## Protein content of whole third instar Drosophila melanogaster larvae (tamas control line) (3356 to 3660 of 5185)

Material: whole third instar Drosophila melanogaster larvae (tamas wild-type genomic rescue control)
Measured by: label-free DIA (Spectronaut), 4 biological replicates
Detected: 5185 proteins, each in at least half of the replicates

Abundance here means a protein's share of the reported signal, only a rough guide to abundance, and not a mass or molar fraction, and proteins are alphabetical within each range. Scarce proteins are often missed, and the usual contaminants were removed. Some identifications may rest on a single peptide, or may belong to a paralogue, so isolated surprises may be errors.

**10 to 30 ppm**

| gene | name |
| --- | --- |
| ABCB7 | Iron-sulfur clusters transporter ABCB7, mitochondrial |
| Abi | Abelson interacting protein, isoform D |
| abitram | Protein Abitram |
| Acyp2 | Acylphosphatase-2 |
| alpha-Cat | Catenin alpha |
| alpha-Est3 | carboxylesterase |
| anne | Cation-transporting ATPase |
| anon-AE003828.1 | 5-hydroxyisourate hydrolase |
| anon-EST:Posey113 | LD13611p |
| anon-WO0118547.80 | FI21342p1 |
| AOX2 | Aldehyde oxidase 2 |
| apn | Protein apnoia |
| Arf6 | ADP-ribosylation factor 6 |
| ari-1 | E3 ubiquitin-protein ligase ariadne-1 |
| Arpc3B | Actin-related protein 2/3 complex subunit 3 |
| atms | RNA polymerase II-associated factor 1 homolog |
| Aven | Apoptosis and caspase activation inhibitor, isoform A |
| Bap111 | Brahma associated protein 111kD |
| Bap60 | Brahma-associated protein of 60 kDa |
| bbg | Big bang, isoform J |
| BCAS2 | Pre-mRNA-splicing factor SPF27 |
| BcDNA:GM08588 | RH23915p |
| BcDNA:LD24586 | Ribosome biogenesis regulatory protein |
| BcDNA:LP06072 | LP06072p |
| BcDNA:RE30049 | RE30049p |
| betaGlu | Beta-glucuronidase |
| blanks | Blanks |
| Bmcp | Mitochondrial uncoupling protein Bmcp |
| bmm | triacylglycerol lipase |
| Bre1 | E3 ubiquitin-protein ligase Bre1 |
| Brms1 | BRMS1 transcriptional repressor |
| Cals | Calsyntenin-1 |
| Calx | Sodium/calcium exchanger Calx |
| CanA1 | Serine/threonine-protein phosphatase 2B catalytic subunit 1 |
| Cdk5 | Cyclin-dependent kinase 5 homolog |
| cg11777 | Peptidyl-prolyl cis-trans isomerase |
| CG11889 | Uncharacterized protein, isoform A |
| CG1218 | Histone PARylation factor 1-like |
| CG13335 | GEO02102p1 |
| CG13601 | Putative OPA3-like protein CG13603 |
| CG14043 | KIF-binding protein |
| CG14481 | Uncharacterized protein |
| CG2614 | eEF1A lysine and N-terminal methyltransferase homolog |
| CG31879 | LD45607p |
| CG31915 | Glycosyltransferase 25 family member |
| CG3434 | Queuine tRNA-ribosyltransferase accessory subunit 2 |
| CG40289 | Uncharacterized protein, isoform C |
| CG4364 | Pescadillo homolog |
| CG5233 | Peptidase S1 domain-containing protein |
| cg6961 | LD35981p |
| CG9393 | Metaxin-1 homolog |
| CG9416-PA | FXNA-like protease |
| Cnep1r2 | Nuclear envelope phosphatase-regulatory subunit 1 homolog |
| Cox11 | Cytochrome c oxidase assembly protein COX11, mitochondrial |
| Cpr11B | CG2555-PA |
| Cpr23B | Cuticular protein 23B |
| CSN8 | COP9 signalosome complex subunit 8 |
| csul | Protein arginine N-methyltransferase 5 |
| CT34370 | LD29159p |
| CycY | Cyclin Y, isoform A |
| Cyp6a18 | Probable cytochrome P450 6a18 |
| Cyp9b1 | Cytochrome P450 9b1 |
| Cyp9f3 | Cytochrome P450 9f3 |
| DCTN5-p25 | Dynactin subunit 5 |
| DCTN6-p27 | Dynactin subunit 6 |
| Dhx15 | ATP-dependent RNA helicase DHX15 homolog |
| Dmel\CG10418 | U6 snRNA-associated Sm-like protein LSm2 |
| Dmel\CG11069 | LD11139p |
| Dmel\CG11679 | GM02445p |
| Dmel\CG11893 | IP11926p |
| Dmel\CG1208 | GH09052p |
| Dmel\CG12121 | RE59932p |
| Dmel\CG12480 | Uncharacterized protein, isoform B |
| Dmel\CG12581 | FI19613p1 |
| Dmel\CG12608 | LD30439p |
| Dmel\CG12848 | IP05433p |
| Dmel\CG12948 | FI02086p |
| Dmel\CG13018 | Cytochrome c oxidase assembly factor 5 |
| Dmel\CG13252 | VWFC domain-containing protein |
| Dmel\CG13676 | Uncharacterized protein, isoform B |
| Dmel\CG13722 | Uncharacterized protein |
| Dmel\CG14130 | IP06473p |
| Dmel\CG14795 | Uncharacterized protein |
| Dmel\CG15908 | Synaptic plasticity regulator PANTS |
| Dmel\CG16721 | LD23868p |
| Dmel\CG17107 | GEO11429p1 |
| Dmel\CG17219 | Histidine protein methyltransferase 1 homolog |
| Dmel\CG17224 | FI09636p |
| Dmel\CG17272 | Myosin-2 essential light chain |
| Dmel\CG17855 | IP09645p |
| Dmel\CG18748 | Uncharacterized protein, isoform C |
| Dmel\CG18787 | Nucleoporin NUP42 |
| Dmel\CG2059 | sn-1-specific diacylglycerol lipase ABHD11 |
| Dmel\CG2875 | LD21615p |
| Dmel\CG2931 | RNA-binding protein 42 |
| Dmel\CG30345 | IP12271p |
| Dmel\CG31809 | Uncharacterized protein, isoform B |
| Dmel\CG32195 | Uncharacterized protein, isoform A |
| Dmel\CG33635 | Vesicle transport protein |
| Dmel\CG34125 | DAZ-associated protein 2 |
| Dmel\CG34150 | Complex III assembly factor LYRM7 |
| Dmel\CG34165 | HDC02560 |
| Dmel\CG34310 | Uncharacterized protein, isoform E |
| Dmel\CG3520 | FI21439p1 |
| Dmel\CG3652 | Protein YIPF |
| Dmel\CG3868 | Uncharacterized protein |
| Dmel\CG4829 | Uncharacterized protein, isoform E |
| Dmel\CG4984 | FI05907p1 |
| Dmel\CG5114 | GM02567p |
| Dmel\CG5810 | Uncharacterized protein |
| Dmel\CG6295 | RE23868p |
| Dmel\CG6337 | RE20049p |
| Dmel\CG6432 | Acyl-CoA synthetase short-chain family member 3, mitochondrial |
| Dmel\CG6465 | N-acyl-aliphatic-L-amino acid amidohydrolase |
| Dmel\CG6484 | GH21490p |
| Dmel\CG6656 | GH19849p |
| Dmel\CG6766 | Endoplasmic reticulum lectin 1 |
| Dmel\CG7460 | Uncharacterized protein, isoform B |
| Dmel\CG7488 | GTPase Era, mitochondrial |
| Dmel\CG7889 | FI07229p |
| Dmel\CG8034 | Uncharacterized protein, isoform A |
| Dmel\CG8187 | LD35843p |
| Dmel\CG8298 | glycerol kinase |
| Dmel\CG8441 | LD38910p |
| Dmel\CG9175 | FI09914p |
| Dmel\CG9300 | LD21924p |
| Dmel\CG9667 | Uncharacterized protein, isoform B |
| Dmel\CG9921 | RE16337p |
| Dme_CG7627 | FI20146p1 |
| dnd | ADP-ribosylation factor-like protein 3 |
| dsh | Segment polarity protein dishevelled |
| ECSIT | Evolutionarily conserved signaling intermediate in Toll pathway, mitochondrial |
| EG:8D8.4 | EG:8D8.4 protein |
| egh | Beta-1,4-mannosyltransferase egh |
| eIF2Bgamma | Translation initiation factor eIF2B subunit gamma |
| elav | Protein elav |
| Elp1 | Elongator complex protein 1 |
| EndoB | Endophilin B, isoform D |
| Epg5 | Ectopic P granules protein 5 homolog |
| Ero1L | Ero1-like protein |
| Fatp3 | Very long-chain fatty acid transport protein |
| Fem-1 | Protein fem-1 homolog B |
| Flad1 | FAD synthase |
| flap | Flapper, isoform C |
| Fst | Frost |
| futsch | Microtubule-associated protein futsch |
| gammaSnap1 | Gamma-soluble NSF attachment protein |
| GAPsec | TBC1 domain family member 13 |
| Gbp3 | GEO08278p1 |
| GCR11 | RE15531p |
| Gdap2 | Protein GDAP2 homolog |
| gi23171351 | FI21235p1 |
| GlcAT-I | Galactosylgalactosylxylosylprotein 3-beta-glucuronosyltransferase I |
| GMF | Glia maturation factor |
| GNBP1 | Gram-negative bacteria-binding protein 1 |
| GstO1 | Glutathione S transferase O1 |
| HDAC1 | Histone deacetylase HDAC1 |
| heix | UbiA prenyltransferase domain-containing protein 1 homolog |
| HemK1 | peptide chain release factor N(5)-glutamine methyltransferase |
| hrg | polynucleotide adenylyltransferase |
| i207 | FI20216p1 |
| imd | Protein immune deficiency |
| IRSp53 | Insulin receptor substrate 53 kDa, isoform D |
| Iru | E3 ubiquitin-protein ligase Iruka |
| Jhbp14 | BcDNA.GH05536 |
| Josd | Josephin-like protein |
| key | NF-kappa-B essential modulator |
| Khc-73 | Kinesin heavy chain 73, isoform E |
| KLHL18 | Kelch-like protein diablo |
| kumpel | Kin of rumpel, isoform A |
| l(1)G0020 | RNA cytidine acetyltransferase |
| l(3)72Dn | Lethal (3) 72Dn, isoform B |
| l(3)76BDm | FI18195p1 |
| LBR | Lamin-B receptor |
| lectin-22C | Lectin-22C |
| lola | Longitudinals lacking protein, isoform G |
| ltl | FI03225p |
| mal | Molybdenum cofactor sulfurase |
| mat | Materazzi |
| Mcm7 | DNA replication licensing factor Mcm7 |
| mib2 | RING-type E3 ubiquitin transferase |
| miple2 | Midkine and pleiotrophin 2, isoform D |
| Mp | Multiplexin, isoform G |
| mRpL11 | Large ribosomal subunit protein uL11m |
| mRpL18 | Large ribosomal subunit protein uL18m |
| mRpL34 | Large ribosomal subunit protein bL34m |
| mRpL43 | Large ribosomal subunit protein mL43 |
| mRpL48 | Mitochondrial ribosomal protein L48, isoform A |
| mRpL50 | Large ribosomal subunit protein mL50 |
| mRpL9 | Large ribosomal subunit protein bL9m |
| mRpS18B | Small ribosomal subunit protein mS40 |
| mRRF1 | Ribosome-recycling factor, mitochondrial |
| Ms | Dromyosuppressin |
| msn | non-specific serine/threonine protein kinase |
| Mtl | AT17867p |
| Mulk | Acylglycerol kinase, mitochondrial |
| Mur29B | Mucin related 29B |
| Mvd | Diphosphomevalonate decarboxylase |
| Myo10A | Myosin 10A, isoform D |
| NAAT1 | Sodium-dependent nutrient amino acid transporter 1 |
| Naglu | Alpha-N-acetylglucosaminidase |
| NdufAF1 | Complex I intermediate-associated protein 30, mitochondrial |
| Nep6 | FI12805p |
| Nhe1 | Sodium/hydrogen exchanger |
| NLaz | Apolipoprotein D |
| nocte | No circadian temperature entrainment, isoform D |
| noi | Splicing factor 3A subunit 3 |
| Nubp2 | Cytosolic Fe-S cluster assembly factor Nubp2 homolog |
| Nubpl | Iron-sulfur cluster transfer protein Nubpl |
| opm | Opossum, isoform A |
| orion | Orion, isoform B |
| ORMDL | ORM1-like protein |
| PCNA2 | Proliferating cell nuclear antigen 2 |
| Pez | protein-tyrosine-phosphatase |
| PH4alphaPV | procollagen-proline 4-dioxygenase |
| phtm | Cytochrome P450 306a1 |
| Pi3K68D | LD15217p |
| Pi4KIIalpha | Phosphatidylinositol 4-kinase type 2 |
| Picot | Putative inorganic phosphate cotransporter |
| PIG-K | Putative GPI-anchor transamidase |
| Pih1D1 | PIH1 domain-containing protein 1 |
| pippin | RH09188p |
| Polr1F | RNA polymerase I subunit F |
| Polr2E | DNA-directed RNA polymerases I, II, and III subunit RPABC1 |
| Polr2G | DNA-directed RNA polymerase II subunit RPB7 |
| Polr2H | DNA-directed RNA polymerases I, II, and III subunit RPABC3 |
| Polr2J | DNA-directed RNA polymerase II subunit RPB11 |
| Ppcdc | Phosphopantothenoylcysteine decarboxylase |
| Ptp69D | Tyrosine-protein phosphatase 69D |
| Pvr | PDGF- and VEGF-receptor related, isoform G |
| qkr58E-1 | Quaking related 58E-1, isoform D |
| Rab10 | LD39986p |
| Rab35 | MIP14774p |
| RanBPM | Ran-binding proteins 9/10 homolog |
| rb | AP-3 complex subunit beta |
| Rb97D | Ribonucleoprotein RB97D |
| Rbp9 | RNA-binding protein |
| Rcc1 | Regulator of chromosome condensation |
| rdgBbeta | Cytoplasmic phosphatidylinositol transfer protein 1 |
| rgn | Regeneration, isoform B |
| Rint1 | RINT1-like protein |
| RpS15Ab | Small ribosomal subunit protein uS8B |
| rumi | O-glucosyltransferase rumi |
| salsa | RNA helicase aquarius |
| scaf | Inactive serine protease scarface |
| SCaMC |  |
| SCAP | Sterol regulatory element-binding protein cleavage-activating protein |
| SerRS-m | serine--tRNA ligase |
| Sgs4 | Salivary glue protein Sgs-4 |
| shg | DE-cadherin |
| SIDL | Trafficking protein particle complex subunit 10 |
| Ski8 | Uncharacterized protein |
| Smu1 | WD40 repeat-containing protein SMU1 |
| SmydA-1 | GH11294p |
| Snap29 | LD03592p |
| sordd2 | RING-type E3 ubiquitin transferase |
| SPARC | BM-40 |
| spg | Sponge, isoform F |
| Spt5 | Transcription elongation factor SPT5 |
| Spt6 | Transcription elongation factor SPT6 |
| Srr | L-serine deaminase |
| Ssdp | Sequence-specific single-stranded DNA-binding protein, isoform D |
| Ssrp | FACT complex subunit Ssrp1 |
| stac | Protein unc-13 homolog 4B |
| sxc | UDP-N-acetylglucosamine--peptide N-acetylglucosaminyltransferase 110 kDa subunit |
| Syx18 | Syntaxin-18 |
| Syx1A | Syntaxin-1A |
| Tango9 | LP09696p |
| Tat | Tyrosine aminotransferase |
| TBC1D5 | GH10459p |
| TfIIS | Transcription elongation factor S-II |
| thoc7 | THO complex protein 7 |
| TM9SF3 | Transmembrane 9 superfamily member |
| Tmem63 | Mechanosensitive cation channel Tmem63 |
| TMPK | Thymidylate kinase |
| Tnpo | Transportin-1 |
| Trl | Transcription activator GAGA |
| Trm1 | tRNA (guanine(26)-N(2))-dimethyltransferase |
| Trmt112 | Multifunctional methyltransferase subunit TRM112-like protein |
| Tsp42El | Tetraspanin |
| Ttc7 | Tetratricopeptide repeat domain 7, isoform B |
| TwdlC | TweedleC |
| TwdlD | RE49895p |
| TwdlW | LD21452p |
| tyf | Twenty-four, isoform B |
| Ucp4A | RH64870p |
| Ulp1 | GH15225p |
| uncNacbeta | Transcription factor BTF3 |
| usp | Protein ultraspiracle |
| Usp10 | ubiquitinyl hydrolase 1 |
| Usp39 | Ubiquitin carboxyl-terminal hydrolase 39 |
| vaha | Lipase |
| ValRS-m | valine--tRNA ligase |
| vlc | RE52822p |
| Vps16A | Vacuolar protein sorting-associated protein 16 homolog |
| Vps20 | Vacuolar protein sorting 20, isoform A |
| Vps25 | Vacuolar protein-sorting-associated protein 25 |
| wall | IP11764p |
| wap | DDB1- and CUL4-associated factor 7 |
| wat | Fatty acyl-CoA reductase wat |
| Wdr82 | WD repeat-containing protein 82 |
| wol | Dolichyl-phosphate beta-glucosyltransferase |
| yellow-f2 | L-dopachrome tautomerase yellow-f2 |
| yuri | Yuri gagarin, isoform D |
| zye | Zye |